**Mycobacterium tuberculosis espC (ESX-1 secretion-associated protein EspC)**

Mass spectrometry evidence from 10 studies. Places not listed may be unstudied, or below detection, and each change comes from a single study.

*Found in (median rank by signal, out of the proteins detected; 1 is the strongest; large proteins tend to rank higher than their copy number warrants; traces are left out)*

• cultured cells — rank 710 of 2100 (9 studies, middle half 440 to 960)

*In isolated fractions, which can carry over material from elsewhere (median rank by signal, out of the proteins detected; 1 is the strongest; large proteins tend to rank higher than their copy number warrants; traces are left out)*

• cultured cells, culture medium — rank 5 of 730 (1 study)

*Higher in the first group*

• acid stress pH 4.5 vs pH 6.5 [cell lysate of Mycobacterium tuberculosis clinical isolate S169 cultures]: 3.7-fold (n=3)

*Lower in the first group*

• acid stress pH 4.5 vs pH 6.5 [culture filtrate of Mycobacterium tuberculosis clinical isolate S169 cultures]: 4.2-fold (n=3)